# Mus musculus Wdr70, WD repeat-containing protein 70 [Q3TWF6]

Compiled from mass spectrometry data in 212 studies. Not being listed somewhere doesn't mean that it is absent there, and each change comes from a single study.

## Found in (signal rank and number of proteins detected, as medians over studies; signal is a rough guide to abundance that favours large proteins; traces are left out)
• E0771 cells  #1100 of 6000 (1 study)
• NSC-34 cells  #1300 of 6300 (1 study)
• round spermatids  #1300 of 6100 (2 studies, 880 to 1800)
• CGR8 cells  #1600 of 6000 (1 study)
• Th17 cells  #1600 of 6000 (1 study)
• N9 microglia  #1900 of 6300 (1 study)
• small cell lung cancer cells  #1800 of 5700 (1 study)
• LLC cells  #1800 of 5500 (1 study)
• MH22a cells  #2000 of 6300 (1 study)
• Hepa 1-6 cells  #2000 of 6100 (2 studies, 1000 to 3000)
• activated B cells  #2300 of 7800 (2 studies, 2200 to 2300)
• ML-1 cells  #2200 of 7000 (1 study)
• mIMCD-3 cells  #1900 of 5100 (2 studies, 1800 to 2100)
• IMG microglial cells  #2400 of 7700 (2 studies, 2000 to 2800)
• activated CD4+ T cells  #1900 of 4600 (2 studies, 1400 to 2400)
• embryo head  #2400 of 7400 (1 study)
• iKras PDAC cells  #2100 of 5100 (1 study)
• head  #2200 of 5800 (1 study)
• pancreatic epithelial cells  #2100 of 5400 (1 study)
• lung adenocarcinoma cells  #2200 of 5500 (1 study)
• immortalized macrophages  #2100 of 4900 (1 study)
• posterior presomitic mesoderm  #2600 of 7400 (1 study)
• retina  #2500 of 6700 (4 studies, 2100 to 3800)
• spermatocytes  #2600 of 7000 (1 study)
• Th2 cells  #2600 of 7200 (2 studies, 2300 to 2900)
• pluripotent stem cells  #2600 of 7000 (1 study)
• inhibitory forebrain neurons  #1900 of 3800 (1 study)
• T cells  #2600 of 6800 (2 studies, 2200 to 3000)
• anterior presomitic mesoderm  #2700 of 7500 (1 study)
• somites  #2700 of 7500 (1 study)
• lymph node T cells  #2600 of 7000 (1 study)
• thymus  #2800 of 7800 (3 studies, 1900 to 2900)
• bone marrow inflammatory monocytes  #2600 of 6700 (1 study)
• B cells  #2600 of 6800 (2 studies, 2400 to 2900)
• C2C12 cells  #2500 of 6100 (2 studies, 1300 to 3600)
• pancreatic cancer organoids  #2300 of 5100 (1 study)
• embryonic stem cells  #2300 of 5200 (21 studies, middle half 2200 to 2700)
• MEF cells  #2300 of 5100 (1 study)
• B16-F10 cells  #2800 of 7400 (1 study)
• CD8+ T cells  #2700 of 6700 (11 studies, middle half 2400 to 2900)
• spleen B cells  #2500 of 5900 (2 studies, 2300 to 2700)
• embryonic fibroblasts  #2700 of 6700 (14 studies, middle half 2100 to 3300)
• muscle stem cells  #2600 of 5900 (2 studies, 2500 to 2600)
• bone marrow-derived macrophages  #2800 of 7200 (2 studies, 2300 to 3400)
• forebrain excitatory neurons  #2400 of 4700 (1 study)
• podocytes  #3000 of 7400 (1 study)
• RAW264.7 cells  #2600 of 5700 (2 studies, 2100 to 3200)
• embryo  #2700 of 5700 (1 study)
• naive CD8+ T cells  #2400 of 4700 (2 studies, 2000 to 2800)
• naive CD4+ T cells  #2400 of 4200 (2 studies, 2100 to 2600)
• CD4+ T cells  #3100 of 7100 (7 studies, 2200 to 3700)
• cortical astrocytes  #3000 of 6500 (1 study)
• blood progenitor cells  #3400 of 8300 (1 study)
• spermatogonia  #2900 of 5900 (2 studies)
• NIH-3T3 cells  #2900 of 5700 (5 studies, 2300 to 3700)
• bone marrow pro/pre-B cells  #2500 of 4200 (1 study)
• spleen T cells  #2300 of 3300 (1 study)
• gastruloids  #2800 of 5000 (1 study)
• neocortex  #2800 of 5100 (1 study)
• peritoneal mast cells  #2700 of 4700 (1 study)
• tenocytes  #3100 of 6200 (1 study)
• MutuDC cells  #3200 of 6400 (1 study)
• induced regulatory T cells  #2500 of 3800 (1 study)
• microglia  #3500 of 7200 (4 studies, 3200 to 4400)
• preCFU-E bone marrow progenitors  #2800 of 4400 (1 study)
• CLU177 cells  #2700 of 4100 (1 study)
• BMA3.1A7 cells  #3100 of 5500 (1 study)
• spinal cord macrophages  #3800 of 8400 (1 study)
• mast cells  #3400 of 6600 (1 study)
• pancreatic cancer cells  #3600 of 7100 (1 study)
• glomerulus  #3400 of 6200 (2 studies, 2800 to 3900)
• γδT17 cells  #3300 of 6100 (1 study)
• hepatoma cells  #4000 of 8600 (1 study)
• marginal zone B cells  #3000 of 4900 (1 study)
• splenic marginal zone B cells  #3000 of 4900 (1 study)
• natural killer cells  #2900 of 4600 (1 study)
• cytotoxic T cells  #3500 of 6700 (4 studies, 3400 to 3900)
• lung tumor  #2900 of 4400 (1 study)
• preMegE bone marrow progenitors  #2800 of 4200 (1 study)
• glomeruli  #4300 of 9700 (1 study)
• immortalized bone marrow-derived macrophages  #3200 of 5400 (2 studies, 2700 to 3700)
• BV-2 cells  #3700 of 7100 (2 studies, 2900 to 4500)
• hematopoietic progenitor cells  #3600 of 6600 (1 study)
• AML cells  #3300 of 5600 (1 study)
• cortical neurons  #3500 of 6200 (4 studies, 300 to 5500)
• kidney medullary cells  #2900 of 4200 (1 study)
• spinal cord stem cell cultures  #3100 of 4900 (1 study)
• pancreatic islets  #3800 of 7200 (2 studies, 1800 to 5800)
• MIN6 cells  #4100 of 8300 (1 study)
• blastocyst  #3300 of 5200 (2 studies, 3100 to 3500)
• primary myoblasts  #3500 of 6000 (1 study)
• gonadal white adipocytes  #4000 of 7600 (1 study)
• blood myeloid cells  #3500 of 6000 (1 study)
• LM3 cells  #3500 of 5800 (1 study)
• J774A.1 cells  #3600 of 5900 (1 study)
• cortical neurons (Mus musculus with West Nile virus)  #3200 of 4800 (1 study)
• Ba/F3 cells  #3400 of 5300 (2 studies)
• ovary  #3900 of 6900 (2 studies, 3200 to 4500)
• spinal cord neural stem cells  #3400 of 5400 (1 study)
• testis  #4000 of 7200 (5 studies, 2500 to 4800)
• spleen  #4300 of 8100 (7 studies, 1900 to 4700)
• heart  #3300 of 4900 (1 study)
• cerebral cortex  #3900 of 6800 (1 study)
• bEnd.3 cells  #3700 of 5600 (1 study)
• fibroblasts  #3900 of 6400 (2 studies, 3200 to 4700)
• brain  #4600 of 8600 (4 studies, 4100 to 7400)
• activated splenocytes  #3500 of 5000 (1 study)
• Neuro-2a cells  #4200 of 7200 (2 studies, 4100 to 4400)
• cardiac outflow tract  #4000 of 6200 (1 study)
• cerebellum  #4100 of 6700 (4 studies, 2400 to 4800)
• lung fibroblasts  #4300 of 7100 (1 study)
• bone marrow  #4400 of 7600 (2 studies, 4300 to 4500)
• primary neurons  #5100 of 9200 (1 study)
• liver  #4800 of 7900 (9 studies, middle half 4600 to 4900)
• colon  #5100 of 8800 (3 studies, 4700 to 5200)
• femur  #4300 of 6200 (1 study)
• colon epithelial cells  #5000 of 7700 (1 study)
• hippocampus  #5300 of 8400 (1 study)
• thoracic aorta  #5300 of 7900 (1 study)
• lung  #6100 of 9100 (3 studies, 4700 to 6200)

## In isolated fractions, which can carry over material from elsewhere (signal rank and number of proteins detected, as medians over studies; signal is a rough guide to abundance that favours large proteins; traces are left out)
• embryonic stem cells, chromatin  #840 of 3900 (4 studies, 500 to 1100)
• early differentiated embryonic stem cells, chromatin  #1200 of 4200 (1 study)
• embryonic stem cells, nucleus  #1900 of 6700 (1 study)

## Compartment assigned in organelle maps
• endoplasmic reticulum  cortical neurons

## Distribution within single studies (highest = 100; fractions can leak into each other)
• microglia 100, BV-2 cells 42, cultured microglia 15
• cerebellum 100, olfactory bulb 61, frontal cortex 49, tectum 46, down to hippocampus 41
• fractions of 4T1 cells: small extracellular vesicles 100, large extracellular vesicles 45, 2800 g pellet 31, blebbisomes 18

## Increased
• 2iL to serum/LIF for 3 days vs 2iL, in mouse E14Tg2a embryonic stem cells: 1.6× (n=3)
• liver-specific Lonp1 knockout vs wild type, in liver of mice: 1.8× (n=3)
• IL-4 (48 h) vs untreated, in mouse RAW264.7 macrophage cell line: 2.1× (n=3, technical repeats)
• Pkp2 conditional knockout vs control, in right ventricle of mice: 1.3× (n=5)

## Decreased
• trametinib plus nintedanib (3 days) vs untreated, in secreted proteins in concentrated culture supernatant of mouse 9091 pancreatic cancer cells: 1.8× (n=3)
• Compound 27 Elovl1 inhibitor (7 days) vs vehicle, in membrane fraction of bone marrow cells from INR leukemic mice co-cultured with bone marrow endothelial cells: 1.9× (n=3)
• 4 weeks vs 1 week of age, in brain of C57BL/6J mice: 2.1× (n=9)
• 48 h vs 0 h, in mouse embryonic stem cell-derived gastruloids: 1.5× (n=3)
• 4 weeks vs 1 week of age, in kidney of C57BL/6J mice: 1.7× (n=10)
• IgE and IL-33 vs untreated, in cultured primary mouse mast cells: 1.6× (n=4)
• IL-4 and IL-33 vs untreated, in cultured primary mouse mast cells: 1.7× (n=4)
• IgE, IL-4 and IL-33 vs untreated, in cultured primary mouse mast cells: 2.3× (n=4)

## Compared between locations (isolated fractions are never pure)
• cerebellum vs frontal cortex, in Mus musculus: 2× higher (n=8)
• nucleus vs cytosol, in mouse neural stem cells: 1.7× higher (n=4)
• thymus vs spleen, in Mus musculus: 2.2× higher (n=3)

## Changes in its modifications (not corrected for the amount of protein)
• S641 phosphorylation (Q3TWF6): JAK2 V617F vs wild-type JAK2, both untreated, in mouse Ba/F3 pro-B cells expressing JAK2: 2.5× higher (n=4)
• S641 phosphorylation (Q3TWF6): ruxolitinib and EPO vs EPO alone, wild-type JAK2, in mouse Ba/F3 pro-B cells expressing JAK2: 2.2× higher (n=4)
• S641 phosphorylation (Q3TWF6): 450 mOsm/l medium vs 350 mOsm/l control, both at 37 °C, in quiescent primary lung fibroblasts from mice, grown to confluence in culture: 1.6× higher (n=2)